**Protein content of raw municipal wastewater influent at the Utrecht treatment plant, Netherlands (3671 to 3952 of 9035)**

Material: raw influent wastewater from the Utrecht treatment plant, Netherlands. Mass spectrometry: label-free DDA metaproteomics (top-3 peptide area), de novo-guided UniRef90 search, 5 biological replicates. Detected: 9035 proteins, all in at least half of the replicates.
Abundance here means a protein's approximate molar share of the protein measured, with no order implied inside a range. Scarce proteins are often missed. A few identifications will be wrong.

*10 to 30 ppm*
gene or accession	name	matched species
A0A099S7E4	Elongation factor Ts	
A0A0C1D068	Cell envelope biogenesis protein OmpA	
A0A0D6TJP6	Outer membrane protein beta-barrel domain-containing protein	
A0A0P0MB89	ATP synthase subunit b	
A0A0R0MJ05	ATP synthase subunit b	
A0A0U5P368	Glutamate synthase	
A0A0V0HSH3	Patatin	Solanum chacoense
A0A143G384	3-oxoacyl-ACP reductase	
A0A1C5YTM8	Lipoprotein lplA	
A0A1D2RYF3	Co-chaperonin GroES	
A0A1F8VHT1	ATP synthase subunit b	
A0A1G6QDN7	ATP synthase subunit b	
A0A1Q5MPT8	DNA-binding protein	
A0A1U9JMM1	Flagellin	
A0A1Y3D3T5	Diaminobutyrate--2-oxoglutarate transaminase	
A0A1Z5SEE6	Glyceraldehyde-3-phosphate dehydrogenase	
A0A2E4I857	Chaperone protein DnaK	
A0A2G6R6E8	Cation acetate symporter	
A0A2G6R777	Cation acetate symporter	
A0A315D939	Succinate dehydrogenase iron-sulfur subunit	
A0A366MLP7	Disulfide bond formation protein DsbA	
A0A366MQ07	Cation acetate symporter	
A0A395YQN4	Probable phosphoketolase	
A0A3B7QBM3	3-oxoacyl-ACP reductase	
A0A3D0X8V7	Phosphoenolpyruvate carboxykinase (ATP)	
A0A3E5DRS1	Tetratricopeptide repeat protein	
A0A3P1SL27	MotA/TolQ/ExbB proton channel family protein	
A0A412DXQ2	Uncharacterized protein	
A0A415FM30	Phosphate acetyltransferase	
A0A494T6C0	Iron-sulfur cluster carrier protein	
A0A494TFY5	Phospho-2-dehydro-3-deoxyheptonate aldolase	
A0A495KPC7	Outer membrane protein	
A0A4D4JVN9	Malate dehydrogenase	
A0A4Q0ZJB1	Cation acetate symporter	
A0A4Q0ZVW7	Cation acetate symporter	
A0A4Q1A7K7	Cation acetate symporter	
A0A4Q1AK48	Cation acetate symporter	
A0A4R7FJU7	ATP synthase subunit b	
A0A4V1LY39	Cation acetate symporter	
A0A5B0DUL6	Flagellin	
A0A5C8C2K8	Trimeric autotransporter adhesin YadA-like C-terminal membrane anchor domain-containing protein	
A0A5C9CXF4	ATP synthase subunit b	
A0A7X9YD64	ATP synthase subunit b	
A0A7Y5J485	Large ribosomal subunit protein bL12	
A0A891LW61	2S albumin	Anacardium occidentale
A0A927T7W5	Cysteine synthase	
A0A928FJI4	NADH peroxidase	
A0A928M4N7	Pyruvate phosphate dikinase	
A0A928R0E5	NADH peroxidase	
A0A943FXE2	Flagellin	
A0A947H1W9	Hsp70 family protein	
A0A953KX88	Enolase	
A0A975SE33	Pyruvate:ferredoxin (Flavodoxin) oxidoreductase	
A0A9D9VZZ9	Phosphoenolpyruvate carboxykinase (ATP)	
A0A9D9YEG6	Xylose isomerase	
A0AA43HXY4	Tetracycline resistance protein TetQ	
A6V36_32495	Porin	Paraburkholderia ginsengiterrae
AAQM_2248	Campylo_MOMP domain-containing protein	Arcobacter aquimarinus
Abu_0499	Sodium:solute symporter family protein	Aliarcobacter butzleri
ACIAD2828	SCP2 domain-containing protein	Acinetobacter baylyi
actP	Cation acetate symporter	Malaciobacter molluscorum
actP2	Acetate permease	Aliarcobacter cryaerophilus
actP_3	Cation/acetate symporter ActP	Aliarcobacter thereius
AKL17_4620	phosphoglucomutase (alpha-D-glucose-1 6-bisphosphate-dependent)	Frigidibacter mobilis
ANXA2	Annexin	Phasianus colchicus
ANXA2	Annexin	Meleagris gallopavo
ANXA2	Annexin	Coturnix japonica
ANXA2	Annexin A2	Gallus gallus
AOC03_09715	Isocitrate lyase	Psychrobacter urativorans
AS859_11375	Hydrophobe/amphiphile efflux-1 family RND transporter	Aliarcobacter cryaerophilus
asd	Aspartate-semialdehyde dehydrogenase	Acinetobacter bohemicus
atpB	ATP synthase subunit beta, chloroplastic	Triticum aestivum
atpF	ATP synthase subunit b	Curvibacter symbiont
atpF	ATP synthase subunit b	Lampropedia cohaerens
atpF	ATP synthase subunit b	Rhodoferax lacus
atpF	ATP synthase subunit b	Hylemonella gracilis
atpF	ATP synthase subunit b	Comamonas serinivorans
atpF	ATP synthase subunit b	Corticibacter populi
atpF	ATP synthase subunit b	Polaromonas naphthalenivorans
atpF	ATP synthase subunit b	Tibeticola sediminis
atpF1	ATP synthase subunit b 1	Albidiferax ferrireducens
AWB70_03560	Porin	Caballeronia cordobensis
B5G17_15590	Tetratricopeptide repeat protein	Bacteroides uniformis
BFG52_05675	SCP-2 sterol transfer family protein	Acinetobacter larvae
BHF72_1759	Uridine phosphorylase	Cloacibacterium normanense
BHF72_2318	Trigger factor	Cloacibacterium normanense
BN938_2060	SusC	Mucinivorans hirudinis
BTH_I2270	Outer membrane porin OpcP	Burkholderia thailandensis
C2L65_24635	Porin	Paraburkholderia terrae
C4N22_08920	Sugar ABC transporter substrate-binding protein	Faecalibacterium prausnitzii
C6570_00025	Nitrate reductase subunit alpha	Ottowia oryzae
C666_05000	Nitrous oxide reductase	Thauera linaloolentis
C6P61_00785	Porin	Malikia spinosa
C7Y71_004885	Glutamate dehydrogenase	Pseudoprevotella muciniphila
CBP36_12840	Phosphate-binding protein PstS	Acidovorax carolinensis
CDG60_02290	OmpW family protein	Acinetobacter chinensis
CIB84_003500	Titin	Bambusicola thoracicus
CJ668_09390	Polyisoprenoid-binding protein	Aliarcobacter cryaerophilus
CJ669_00550	Phospho-2-dehydro-3-deoxyheptonate aldolase	Aliarcobacter cryaerophilus
CJ670_03405	Chemotaxis protein	Aliarcobacter cryaerophilus
CJ671_03405	Disulfide bond formation protein DsbA	Aliarcobacter cryaerophilus
CJ673_00270	Hydrophobe/amphiphile efflux-1 family RND transporter	Aliarcobacter cryaerophilus
CN497_04460	Cold-shock protein	Priestia megaterium
cysK	Cysteine synthase	Roseburia zhanii
D4Z93_07135	Glutamate dehydrogenase	Clostridium fermenticellae
D805_0768	Formate acetyltransferase	Bifidobacterium thermophilum
dnaK	Chaperone protein DnaK	Qiania dongpingensis
dnaK	Chaperone protein DnaK	Parabacteroides distasonis
dnaK	Chaperone protein DnaK	Alistipes indistinctus
DW026_05255	DUF4988 domain-containing protein	Segatella copri
DW707_06580	Flagellin	Roseburia inulinivorans
DWY11_12215	SusC/RagA family TonB-linked outer membrane protein	Segatella copri
DWY69_09950	Probable phosphoketolase	Eisenbergiella massiliensis
E5K04_16470	Serine/threonine protein kinase	Crenobacter intestini
eda	2-dehydro-3-deoxy-phosphogluconate aldolase	Faecalibacterium duncaniae
EDC62_0616	30S ribosomal protein S1	Tibeticola sediminis
eno	Enolase	Halarcobacter anaerophilus
ENO3	Beta-enolase	Gallus gallus
F7D20_04935	Glycoside hydrolase family 97 protein	Segatella copri
F7D59_09075	Uncharacterized protein	Segatella copri
F7R25_08625	Porin	Burkholderia stagnalis
F942_01735	SCP2 domain-containing protein	Acinetobacter ursingii
F945_02614	SCP2 domain-containing protein	Acinetobacter rudis
F960_02288	SCP2 domain-containing protein	Acinetobacter gerneri
fadB	Fatty acid oxidation complex subunit alpha	Acinetobacter larvae
FAEPRAA2165_01342	Microbial anti-inflammatory molecule	Faecalibacterium duncaniae
fbaA	Fructose-bisphosphate aldolase class 2	Escherichia coli
fbaA	Fructose-bisphosphate aldolase	Arcobacter acticola
fepA_3	Enterobactin outer-membrane receptor	Kaistella antarctica
FHS24_002074	Uncharacterized protein (DUF2147 family)	Psychrobacter luti
frdA	Fumarate reductase flavoprotein subunit	Aliarcobacter cryaerophilus
ftsH2	ATP-dependent zinc metalloprotease FtsH	Arcobacter acticola
GCWU000342_00195	Rubrerythrin	Shuttleworthella satelles
GIX10_12425	3-oxoacyl-ACP reductase	Acinetobacter faecalis
glmM	Phosphoglucosamine mutase	Segatella copri
groEL	Chaperonin GroEL	Acetobacteroides hydrogenigenes
groES	Co-chaperonin GroES	Comamonas terrigena
grpE	Protein GrpE	Acinetobacter johnsonii
GSF12_04340	Outer membrane protein G1b	Faucicola osloensis
H0BTV7	DUF3597 domain-containing protein	
H9771_03595	NAD(P)-binding domain-containing protein	Candidatus Faecalibacterium faecipullorum
hag	Flagellin	Pseudomonas fluorescens
HBB	Hemoglobin subunit beta	Homo sapiens
HMPREF1168_01677	Solute-binding protein family 5 domain-containing protein	Aeromonas veronii
HOO34_08260	OmpA family protein	Aliarcobacter cryaerophilus
HOO34_10190	Phospho-2-dehydro-3-deoxyheptonate aldolase	Aliarcobacter cryaerophilus
hyaB	[Ni-Fe] hydrogenase large subunit	Aliarcobacter cryaerophilus
ilvC	Ketol-acid reductoisomerase (NADP(+))	Mediterraneibacter gnavus
KAM343_09410	Phosphate-binding protein	Aeromonas caviae
L0L5G8	Prolamin	Avena sativa
L0L6K1	Prolamin	Avena sativa
LAMP1	Lysosome-associated membrane glycoprotein 1	Homo sapiens
leuA	2-isopropylmalate synthase	Aliarcobacter butzleri
LKD81_00100	Iron-containing alcohol dehydrogenase	Hominifimenecus microfluidus
LOC100146095	Cupin type-1 domain-containing protein	Triticum aestivum
M1B79_10700	Tetratricopeptide repeat protein	Bacteroides muris
malP_2	Alpha-1 4 glucan phosphorylase	Streptococcus suis
malQ_1	4-alpha-glucanotransferase	Agathobacter rectalis
mdH	Malate dehydrogenase	Pseudoduganella plicata
MDH1	Malate dehydrogenase, cytoplasmic	Homo sapiens
mqo	malate dehydrogenase (quinone)	Aliarcobacter thereius
mrp	Iron-sulfur cluster carrier protein	Aliarcobacter cibarius
N8VZU3	Trigger factor	
NCTC10698_00948	Outer membrane porin protein 32	Comamonas testosteroni
NGX11_10520	YceI family protein	Aliarcobacter cryaerophilus
nifJ2	Pyruvate:ferredoxin oxidoreductase	Anaerostipes butyraticus
nosZ	Nitrous-oxide reductase	Chryseobacterium salivictor
P02610	Myosin regulatory light chain 2A, cardiac muscle isoform	Gallus gallus
pal	Tol-Pal system peptidoglycan-associated lipoprotein	Aliarcobacter cibarius
pgi	Glucose-6-phosphate isomerase	Trichococcus ilyis
porA	Pyruvate:ferredoxin oxidoreductase	Anaerobutyricum hallii
Pput_1489	Flagellin	Pseudomonas putida
Q09114	Avenin-E	Avena sativa
R5PUV2	S-adenosylmethionine synthase	
R6AJI7	Elongation factor Tu	
R6PPT2	Outer membrane protein beta-barrel domain-containing protein	
RF819_18865	Alkyl hydroperoxide reductase C	Rhodoferax fermentans
RJG51_04095	Cation acetate symporter	Arcobacter sp. AZ-2023
RJG51_05935	Phospho-2-dehydro-3-deoxyheptonate aldolase	Arcobacter sp. AZ-2023
RJG51_09370	Nickel-dependent hydrogenase large subunit	Arcobacter sp. AZ-2023
RJG54_08170	Cation acetate symporter	Arcobacter sp. AZ-2023
RJG54_10460	Phospho-2-dehydro-3-deoxyheptonate aldolase	Arcobacter sp. AZ-2023
RJG58_00830	Phospho-2-dehydro-3-deoxyheptonate aldolase	Arcobacter sp. AZ-2023
RMP68_09290	Cation acetate symporter	Arcobacter cryaerophilus
RMQ68_03215	Cation acetate symporter	Arcobacter sp. AZ-2023
RMQ68_08720	Nickel-dependent hydrogenase large subunit	Arcobacter sp. AZ-2023
rplF	Large ribosomal subunit protein uL6	Aliarcobacter cryaerophilus
rplF	Large ribosomal subunit protein uL6	Aeromonas media
rplL	Large ribosomal subunit protein bL12	Veillonella atypica
rplN	Large ribosomal subunit protein uL14	Flavobacterium johnsoniae
rplO	Large ribosomal subunit protein uL15	Segatella oulorum
rplO	Large ribosomal subunit protein uL15	Acinetobacter variabilis
rplT	Large ribosomal subunit protein bL20	Trichococcus ilyis
rplU	Large ribosomal subunit protein bL21	Agathobacter rectalis
rplV	Large ribosomal subunit protein uL22	Paracidovorax citrulli
rplW	Large ribosomal subunit protein uL23	Streptococcus merionis
rpoB	DNA-directed RNA polymerase subunit beta	Acinetobacter baylyi
rpsB	Small ribosomal subunit protein uS2	Verminephrobacter eiseniae
rpsC	Small ribosomal subunit protein uS3	Delftia acidovorans
rpsF	Small ribosomal subunit protein bS6	Rhodoferax sediminis
SAMN04487772_102201	Enoyl-CoA hydratase	[Clostridium] polysaccharolyticum
SAMN05192532_102684	Glutamate dehydrogenase	Alteribacillus iranensis
SAMN05216375_11115	Phosphoglucomutase	Trichococcus ilyis
SAMN05660461_5903	TonB-linked outer membrane protein SusC/RagA family	Chitinophaga ginsengisegetis
sdhB	Succinate dehydrogenase iron-sulfur subunit	Pseudacidovorax intermedius
secB	Protein-export protein SecB	Acinetobacter lwoffii
SNAT2548_LOCUS26212	Actin	Symbiodinium natans
Sterm_0624	NADH dehydrogenase (Quinone)	Sebaldella termitidis
Tci_000553	Lon protease homolog	Tanacetum cinerariifolium
thlA	Acetyl-CoA acetyltransferase	Anaerostipes hadrus
tkt_2	Transketolase	Phocaeicola vulgatus
Tola_0603	Pyruvate kinase	Tolumonas auensis
Tola_1258	Fructose-bisphosphate aldolase	Tolumonas auensis
tuf	Elongation factor Tu	Atopostipes suicloacalis
U2DIX3	Acetate kinase	
UniRef100_UPI000651837D	phosphate ABC transporter substrate-binding protein PstS family protein	
UniRef100_UPI00082C3251	nickel-dependent hydrogenase large subunit	
UniRef100_UPI0008306283	3-deoxy-7-phosphoheptulonate synthase class II	
UniRef100_UPI000D016161	OmpA family protein	
UniRef100_UPI000D129866	50S ribosomal protein L6	
UniRef100_UPI00112F0ACA	3-deoxy-7-phosphoheptulonate synthase class II	
UniRef100_UPI00112F7B81	nickel-dependent hydrogenase large subunit	
UniRef100_UPI0011DF46CA	YceI family protein	
UniRef100_UPI00125ECC62	cation acetate symporter	
UniRef100_UPI001260980C	cation acetate symporter	
UniRef100_UPI00131FB997	50S ribosomal protein L6	
UniRef100_UPI00164AC368	Mrp/NBP35 family ATP-binding protein	
UniRef100_UPI00191FC6D4	molecular chaperone DnaK	
UniRef100_UPI00195D1236	glutamate--ammonia ligase	
UniRef100_UPI001B342BBB	phosphate ABC transporter substrate-binding protein PstS family protein	
UniRef100_UPI0021B3CEE1	nickel-dependent hydrogenase large subunit	
UniRef100_UPI0021B3ED8C	3-deoxy-7-phosphoheptulonate synthase class II	
UniRef100_UPI0021B43892	3-deoxy-7-phosphoheptulonate synthase class II	
UniRef100_UPI0021B53E3E	3-deoxy-7-phosphoheptulonate synthase class II	
UniRef100_UPI0021B5A63C	3-deoxy-7-phosphoheptulonate synthase class II	
UniRef100_UPI0021B5B801	flagellin	
UniRef100_UPI00232DD4B6	50S ribosomal protein L6	
UniRef100_UPI00261E323E	glutamate--ammonia ligase	
UniRef100_UPI002649FB69	phosphate ABC transporter substrate-binding protein PstS family protein	
UniRef100_UPI0027E45534	glutamate--ammonia ligase	
UniRef100_UPI003084141D	glutamate--ammonia ligase	
UniRef90_UPI00020E408A	lysosome-associated membrane glycoprotein 1 isoform X2	
UniRef90_UPI0004AFEFD7	thioredoxin-disulfide reductase	
UniRef90_UPI000681BBAA	F0F1 ATP synthase subunit B	
UniRef90_UPI0008A980F0	50S ribosomal protein L23	
UniRef90_UPI000EF4593C	OmpA family protein	
UniRef90_UPI000F7FB5A0	porin	
UniRef90_UPI001122ABA5	SCP2 sterol-binding domain-containing protein	
UniRef90_UPI00125010CB	BapA prefix-like domain-containing protein	
UniRef90_UPI00125F43F1	diphosphate--fructose-6-phosphate 1-phosphotransferase	
UniRef90_UPI0015544816	DNA-directed RNA polymerase subunit alpha	
UniRef90_UPI001691DDB7	F0F1 ATP synthase subunit B	
UniRef90_UPI0017FE3988	branched-chain amino acid ABC transporter substrate-binding protein	
UniRef90_UPI001899A7C4	flagellin	
UniRef90_UPI00191B3D18	30S ribosomal protein S8	
UniRef90_UPI0019961CF5	oleate hydratase	
UniRef90_UPI001A8C1893	porin	
UniRef90_UPI001B32E253	F0F1 ATP synthase subunit B	
UniRef90_UPI001B698FBD	F0F1 ATP synthase subunit B	
UniRef90_UPI001BCB0D8A	RagB/SusD family nutrient uptake outer membrane protein	
UniRef90_UPI001C08A7D5	hypothetical protein	
UniRef90_UPI001C08D56C	hypothetical protein	
UniRef90_UPI001C090469	hypothetical protein	
UniRef90_UPI001CC39D5C	cell surface protein	
UniRef90_UPI001D0A1778	alkyl hydroperoxide reductase subunit C	
UniRef90_UPI001F1711B4	OmpW family outer membrane protein	
UniRef90_UPI0020911AF6	hypothetical protein	
UniRef90_UPI0020D15E4F	patatin-08-like	
UniRef90_UPI0021140756	porin	
UniRef90_UPI00216B67E9	Angiotensin-converting enzyme 2 Immunoglobulin gamma-1 heavy chain fusion	
UniRef90_UPI0021CF944D	protein-export chaperone SecB	
UniRef90_UPI0022709962	chaperonin GroEL	
UniRef90_UPI0022B96C7F	methionine synthase	
UniRef90_UPI0023B13F12	isocitrate lyase	
UniRef90_UPI00257C45F1	protein-export chaperone SecB	
UniRef90_UPI0025F5E078	hypothetical protein	
UniRef90_UPI002626696E	BapA prefix-like domain-containing protein	
UniRef90_UPI0028DE2F5F	phosphoketolase family protein	
UniRef90_UPI002ED26A0B	glyceraldehyde 3-phosphate dehydrogenase NAD-binding domain-containing protein	
uxaB	Altronate oxidoreductase	Bacteroides thetaiotaomicron
yfkN_3	Trifunctional nucleotide phosphoesterase protein YfkN	Faecalibacterium prausnitzii
ZRA01_34960	Phasin family protein	Zoogloea ramigera